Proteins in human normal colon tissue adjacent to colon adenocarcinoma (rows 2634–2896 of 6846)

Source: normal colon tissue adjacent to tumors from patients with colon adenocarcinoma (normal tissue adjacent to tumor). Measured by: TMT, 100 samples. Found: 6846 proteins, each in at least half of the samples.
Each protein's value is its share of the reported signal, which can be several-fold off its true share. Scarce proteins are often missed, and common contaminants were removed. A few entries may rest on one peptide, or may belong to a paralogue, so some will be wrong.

Gene	Description	Amount (ppm)	Seen in
MROH1	Maestro heat-like repeat-containing protein family member 1	43	100/100
DAP3	Small ribosomal subunit protein mS29	43	100/100
VMA12	Vacuolar ATPase assembly protein VMA12	43	96/100
COA6	Cytochrome c oxidase assembly factor 6 homolog	43	100/100
GNL3	Guanine nucleotide-binding protein-like 3	43	100/100
XPO5	Exportin-5	43	100/100
C19orf53	Leydig cell tumor 10 kDa protein homolog	43	100/100
SKIC3	Superkiller complex protein 3	43	100/100
CALB2	Calretinin	43	100/100
YTHDF2	YTH domain-containing family protein 2	43	100/100
TMX2	Thioredoxin-related transmembrane protein 2	43	100/100
SRC	Proto-oncogene tyrosine-protein kinase Src	43	100/100
GCG	Pro-glucagon	43	100/100
RCN1	Reticulocalbin-1	43	100/100
CHD4	Chromodomain-helicase-DNA-binding protein 4	43	100/100
GNL1	Guanine nucleotide-binding protein-like 1	43	100/100
SNAP29	Synaptosomal-associated protein 29	43	100/100
GM2A	Ganglioside GM2 activator	43	100/100
PDE12	2',5'-phosphodiesterase 12	43	100/100
MRRF	Ribosome-recycling factor, mitochondrial	43	100/100
STAG2	Cohesin subunit SA-2	43	100/100
EIF2B1	Translation initiation factor eIF2B subunit alpha	43	100/100
TMEM11	Transmembrane protein 11, mitochondrial	43	100/100
STUB1	E3 ubiquitin-protein ligase CHIP	43	100/100
TNPO3	Transportin-3	43	100/100
NADK2	NAD kinase 2, mitochondrial	43	100/100
GALK2	N-acetylgalactosamine kinase	43	100/100
ATAD1	Outer mitochondrial transmembrane helix translocase	43	100/100
MXRA5	Matrix-remodeling-associated protein 5	43	100/100
RBM22	Pre-mRNA-splicing factor RBM22	43	100/100
WASL	Actin nucleation-promoting factor WASL	43	100/100
HIGD1A	HIG1 domain family member 1A, mitochondrial	43	100/100
TMEM263	Transmembrane protein 263	43	100/100
CYBRD1	Plasma membrane ascorbate-dependent reductase CYBRD1	43	100/100
SCYL1	N-terminal kinase-like protein	43	100/100
RNPS1	RNA-binding protein with serine-rich domain 1	43	100/100
SPTBN2	Spectrin beta chain, non-erythrocytic 2	43	93/100
EPS15	Epidermal growth factor receptor substrate 15	42	100/100
CADM3	Cell adhesion molecule 3	42	100/100
KPNA6	Importin subunit alpha-7	42	100/100
SGTA	Small glutamine-rich tetratricopeptide repeat-containing protein alpha	42	100/100
LACTB2	Endoribonuclease LACTB2	42	100/100
HEPH	Hephaestin	42	100/100
MYO1E	Unconventional myosin-Ie	42	100/100
SELENOW	Selenoprotein W	42	100/100
SRSF11	Serine/arginine-rich splicing factor 11	42	100/100
GLRX5	Glutaredoxin-related protein 5, mitochondrial	42	100/100
NOP2	28S rRNA (cytosine(4447)-C(5))-methyltransferase	42	100/100
COPS7B	COP9 signalosome complex subunit 7b	42	100/100
EPS8	Epidermal growth factor receptor kinase substrate 8	42	100/100
BRIX1	Ribosome biogenesis protein BRX1 homolog	42	100/100
PPP4R2	Serine/threonine-protein phosphatase 4 regulatory subunit 2	42	100/100
MRPS27	Small ribosomal subunit protein mS27	42	100/100
ARFGEF2	Brefeldin A-inhibited guanine nucleotide-exchange protein 2	42	100/100
C8orf82	UPF0598 protein C8orf82	42	100/100
BCL2L13	Bcl-2-like protein 13	42	100/100
NEK7	Serine/threonine-protein kinase Nek7	42	100/100
EBNA1BP2	Probable rRNA-processing protein EBP2	42	100/100
AFG2B	ATPase family gene 2 protein homolog B	42	93/100
UBE2L6	Ubiquitin/ISG15-conjugating enzyme E2 L6	42	100/100
SLPI	Antileukoproteinase	42	100/100
COL28A1	Collagen alpha-1(XXVIII) chain	42	100/100
IK	Protein Red	42	100/100
TRAPPC3	Trafficking protein particle complex subunit 3	42	100/100
SLTM	SAFB-like transcription modulator	42	100/100
ARIH1	E3 ubiquitin-protein ligase ARIH1	42	100/100
NUP98	Nuclear pore complex protein Nup98-Nup96	42	100/100
MRPL9	Large ribosomal subunit protein bL9m	42	100/100
PROCR	Endothelial protein C receptor	42	100/100
MCM5	DNA replication licensing factor MCM5	42	100/100
LNPEP	Leucyl-cystinyl aminopeptidase	42	100/100
UAP1	UDP-N-acetylhexosamine pyrophosphorylase	42	100/100
XPO7	Exportin-7	42	100/100
RMND5A	E3 ubiquitin-protein transferase RMND5A	42	66/100
VPS35L	VPS35 endosomal protein-sorting factor-like	42	100/100
GALNT3	Polypeptide N-acetylgalactosaminyltransferase 3	41	100/100
OGFR	Opioid growth factor receptor	41	100/100
USP9X	Ubiquitin carboxyl-terminal hydrolase 9X	41	100/100
PDE5A	cGMP-specific 3',5'-cyclic phosphodiesterase	41	100/100
SUPT5H	Transcription elongation factor SPT5	41	100/100
ISCU	Iron-sulfur cluster assembly enzyme ISCU	41	100/100
YAP1	Transcriptional coactivator YAP1	41	100/100
CASP7	Caspase-7	41	100/100
CHORDC1	Cysteine and histidine-rich domain-containing protein 1	41	100/100
STING1	Stimulator of interferon genes protein	41	100/100
ATP13A1	Endoplasmic reticulum transmembrane helix translocase	41	100/100
ATP8B1	Phospholipid-transporting ATPase IC	41	100/100
PRKCD	Protein kinase C delta type	41	100/100
RBPMS	RNA-binding protein with multiple splicing	41	100/100
PPP2R5D	Serine/threonine-protein phosphatase 2A 56 kDa regulatory subunit delta isoform	41	100/100
MRPS16	Small ribosomal subunit protein bS16m	41	100/100
CSTF2	Cleavage stimulation factor subunit 2	41	100/100
NT5DC1	5'-nucleotidase domain-containing protein 1	41	100/100
BUD31	Protein BUD31 homolog	41	100/100
TJP3	Tight junction protein ZO-3	41	100/100
SEL1L	Protein sel-1 homolog 1	41	100/100
RBMXL1	RNA binding motif protein, X-linked-like-1	41	100/100
ENSG00000124228		41	100/100
TMEM245	Transmembrane protein 245	41	100/100
AIDA	Axin interactor, dorsalization-associated protein	41	100/100
TOMM7	Mitochondrial import receptor subunit TOM7 homolog	41	100/100
MRPS25	Small ribosomal subunit protein mS25	41	100/100
NHERF2	Na(+)/H(+) exchange regulatory cofactor NHE-RF2	41	100/100
WDR77	Methylosome protein WDR77	41	100/100
DRG2	Developmentally-regulated GTP-binding protein 2	41	100/100
C11orf54	Ester hydrolase C11orf54	41	100/100
MRPL28	Large ribosomal subunit protein bL28m	41	100/100
CASP8	Caspase-8	40	100/100
DPY30	Protein dpy-30 homolog	40	100/100
ALG1	Chitobiosyldiphosphodolichol beta-mannosyltransferase	40	100/100
PFAS	Phosphoribosylformylglycinamidine synthase	40	100/100
DCTN4	Dynactin subunit 4	40	100/100
OAS3	2'-5'-oligoadenylate synthase 3	40	100/100
DNAJA3	DnaJ homolog subfamily A member 3, mitochondrial	40	100/100
LPA	Apolipoprotein(a)	40	100/100
WASHC5	WASH complex subunit 5	40	100/100
PRPF31	U4/U6 small nuclear ribonucleoprotein Prp31	40	100/100
EDC4	Enhancer of mRNA-decapping protein 4	40	100/100
FXR1	RNA-binding protein FXR1	40	100/100
ILKAP	Integrin-linked kinase-associated serine/threonine phosphatase 2C	40	100/100
TXNRD2	Thioredoxin reductase 2, mitochondrial	40	100/100
PYGM	Glycogen phosphorylase, muscle form	40	100/100
RDH14	Retinol dehydrogenase 14	40	100/100
RGS10	Regulator of G-protein signaling 10	40	100/100
ESRP1	Epithelial splicing regulatory protein 1	40	100/100
IGKV3D-20	Immunoglobulin kappa variable 3D-20	40	88/100
ADSS2	Adenylosuccinate synthetase isozyme 2	40	100/100
HIP1	Huntingtin-interacting protein 1	40	100/100
ICAM1	Intercellular adhesion molecule 1	40	100/100
MOB2	MOB kinase activator 2	40	100/100
LARS2	Leucine--tRNA ligase, mitochondrial	40	100/100
ENSG00000161847		40	100/100
DHRS7B	Dehydrogenase/reductase SDR family member 7B	40	100/100
CLASP2	CLIP-associating protein 2	40	100/100
COQ8A	Atypical kinase COQ8A, mitochondrial	40	100/100
ERMP1	Endoplasmic reticulum metallopeptidase 1	40	100/100
ENY2	Transcription and mRNA export factor ENY2	40	100/100
LTBP2	Latent-transforming growth factor beta-binding protein 2	40	100/100
EXOC2	Exocyst complex component 2	40	100/100
LSS	Lanosterol synthase	40	100/100
TNFAIP8	Tumor necrosis factor alpha-induced protein 8	40	91/100
RMDN1	Regulator of microtubule dynamics protein 1	40	100/100
POLR2C	DNA-directed RNA polymerase II subunit RPB3	40	100/100
SLC27A3	Long-chain fatty acid transport protein 3	40	100/100
RBM12B	RNA-binding protein 12B	40	100/100
POLR2E	DNA-directed RNA polymerases I, II, and III subunit RPABC1	40	100/100
PHLDB1	Pleckstrin homology-like domain family B member 1	39	100/100
MRPL13	Large ribosomal subunit protein uL13m	39	100/100
DOCK7	Dedicator of cytokinesis protein 7	39	100/100
PELP1	Proline-, glutamic acid- and leucine-rich protein 1	39	100/100
SNX4	Sorting nexin-4	39	100/100
PDPK1	3-phosphoinositide-dependent protein kinase 1	39	100/100
PCYT2	Ethanolamine-phosphate cytidylyltransferase	39	100/100
CHTOP	Chromatin target of PRMT1 protein	39	100/100
CNOT1	CCR4-NOT transcription complex subunit 1	39	100/100
VRK1	Serine/threonine-protein kinase VRK1	39	100/100
CTPS2	CTP synthase 2	39	100/100
CTNNBL1	Beta-catenin-like protein 1	39	100/100
MTPAP	Poly(A) RNA polymerase, mitochondrial	39	100/100
RIC8A	Chaperone Ric-8A	39	100/100
LPCAT2	Lysophosphatidylcholine acyltransferase 2	39	100/100
NCF2	Neutrophil cytosol factor 2	39	100/100
IGLV4-60	Immunoglobulin lambda variable 4-60	39	100/100
SMAP1	Stromal membrane-associated protein 1	39	100/100
AP3M1	AP-3 complex subunit mu-1	39	100/100
SDR39U1	Epimerase family protein SDR39U1	39	100/100
DDX23	Probable ATP-dependent RNA helicase DDX23	39	100/100
BPI	Bactericidal permeability-increasing protein	39	100/100
NCK1	SH2/SH3 adapter protein NCK1	39	100/100
ACTR1B	Beta-centractin	39	100/100
RAD50	DNA repair protein RAD50	39	100/100
RAB4A	Ras-related protein Rab-4A	39	100/100
MBD1	Methyl-CpG-binding domain protein 1	39	100/100
TBC1D15	TBC1 domain family member 15	38	100/100
CPOX	Oxygen-dependent coproporphyrinogen-III oxidase, mitochondrial	38	100/100
ACOT11	Acyl-coenzyme A thioesterase 11	38	100/100
MIPEP	Mitochondrial intermediate peptidase	38	100/100
NEBL	Nebulette	38	100/100
MGMT	Methylated-DNA--protein-cysteine methyltransferase	38	100/100
MRPS15	Small ribosomal subunit protein uS15m	38	100/100
PAPSS1	Bifunctional 3'-phosphoadenosine 5'-phosphosulfate synthase 1	38	100/100
KDSR	3-ketodihydrosphingosine reductase	38	100/100
SH3PXD2B	SH3 and PX domain-containing protein 2B	38	100/100
STRN	Striatin	38	100/100
MRPS28	Small ribosomal subunit protein bS1m	38	100/100
VPS26B	Vacuolar protein sorting-associated protein 26B	38	100/100
BCAS2	Pre-mRNA-splicing factor SPF27	38	100/100
OPA3	Optic atrophy 3 protein	38	100/100
RFTN1	Raftlin	38	100/100
PRPS1	Ribose-phosphate pyrophosphokinase 1	38	100/100
MRPS23	Small ribosomal subunit protein mS23	38	100/100
LYPLAL1	Lysophospholipase-like protein 1	38	100/100
PIN4	Peptidyl-prolyl cis-trans isomerase NIMA-interacting 4	38	100/100
HOPX	Homeodomain-only protein	38	100/100
MFGE8	Lactadherin	38	100/100
TRA2A	Transformer-2 protein homolog alpha	38	100/100
OSBPL3	Oxysterol-binding protein-related protein 3	38	100/100
ICAM3	Intercellular adhesion molecule 3	38	100/100
ATP5MG	ATP synthase F(0) complex subunit g, mitochondrial	38	100/100
GOLGA4	Golgin subfamily A member 4	38	100/100
GPRC5A	Retinoic acid-induced protein 3	38	100/100
MRPS7	Small ribosomal subunit protein uS7m	38	100/100
IKBIP	Inhibitor of nuclear factor kappa-B kinase-interacting protein	38	100/100
RPL26L1	Ribosomal protein uL24-like	38	100/100
MAIP1	m-AAA protease-interacting protein 1, mitochondrial	38	100/100
PLEK	Pleckstrin	38	100/100
DPAGT1	UDP-N-acetylglucosamine--dolichyl-phosphate N-acetylglucosaminephosphotransferase	38	100/100
NUP214	Nuclear pore complex protein Nup214	38	100/100
ATL2	Atlastin-2	38	100/100
USP15	Ubiquitin carboxyl-terminal hydrolase 15	38	100/100
RAD21	Double-strand-break repair protein rad21 homolog	38	100/100
MGLL	Monoglyceride lipase	38	100/100
RNASE4	Ribonuclease 4	38	100/100
MRPL49	Large ribosomal subunit protein mL49	37	100/100
RCN2	Reticulocalbin-2	37	100/100
PDPR	Pyruvate dehydrogenase phosphatase regulatory subunit, mitochondrial	37	100/100
STK4	Serine/threonine-protein kinase 4	37	100/100
CBR4	3-oxoacyl-[acyl-carrier-protein] reductase	37	100/100
ERGIC3	Endoplasmic reticulum-Golgi intermediate compartment protein 3	37	100/100
CYP27A1	Sterol 26-hydroxylase, mitochondrial	37	100/100
FMNL1	Formin-like protein 1	37	100/100
NDRG3	Protein NDRG3	37	100/100
HDAC2	Histone deacetylase 2	37	100/100
ENSG00000278845		37	100/100
PLCG2	1-phosphatidylinositol 4,5-bisphosphate phosphodiesterase gamma-2	37	100/100
NUP50	Nuclear pore complex protein Nup50	37	100/100
CD109	CD109 antigen	37	100/100
MRPL43	Large ribosomal subunit protein mL43	37	100/100
C1orf198	Uncharacterized protein C1orf198	37	100/100
MRPS2	Small ribosomal subunit protein uS2m	37	100/100
VPS51	Vacuolar protein sorting-associated protein 51 homolog	37	100/100
LSAMP	Limbic system-associated membrane protein	37	100/100
NTPCR	Cancer-related nucleoside-triphosphatase	37	100/100
DUSP23	Dual specificity protein phosphatase 23	37	100/100
TRMT112	Multifunctional methyltransferase subunit TRM112-like protein	37	100/100
CORO2A	Coronin-2A	37	100/100
FDX1	Adrenodoxin, mitochondrial	37	100/100
PREB	Guanine nucleotide-exchange factor SEC12	37	100/100
OGT	UDP-N-acetylglucosamine--peptide N-acetylglucosaminyltransferase 110 kDa subunit	37	100/100
BCKDHB	2-oxoisovalerate dehydrogenase subunit beta, mitochondrial	37	100/100
PI4KA	Phosphatidylinositol 4-kinase alpha	37	100/100
MRPL48	Large ribosomal subunit protein mL48	37	100/100
SNW1	SNW domain-containing protein 1	37	100/100
GNS	N-acetylglucosamine-6-sulfatase	37	100/100
VAMP3	Vesicle-associated membrane protein 3	37	100/100
NXF1	Nuclear RNA export factor 1	37	100/100
AGPAT1	1-acyl-sn-glycerol-3-phosphate acyltransferase alpha	37	100/100
ZC3H18	Zinc finger CCCH domain-containing protein 18	37	100/100
MRPL14	Large ribosomal subunit protein uL14m	37	100/100
P4HA1	Prolyl 4-hydroxylase subunit alpha-1	37	100/100
MFAP1	Microfibrillar-associated protein 1	37	100/100
DNAJC10	DnaJ homolog subfamily C member 10	37	100/100
WBP11	WW domain-binding protein 11	37	100/100
LYN	Tyrosine-protein kinase Lyn	37	100/100
ATXN10	Ataxin-10	37	100/100
AGO2	Protein argonaute-2	37	100/100
EXOC7	Exocyst complex component 7	37	100/100
ARPP19	cAMP-regulated phosphoprotein 19	37	100/100
ACTA2	Actin, aortic smooth muscle	37	100/100
UBA7	Ubiquitin-like modifier-activating enzyme 7	37	100/100
PRUNE2	Protein prune homolog 2	37	100/100
TXN2	Thioredoxin, mitochondrial	37	100/100
HPGD	15-hydroxyprostaglandin dehydrogenase [NAD(+)]	37	100/100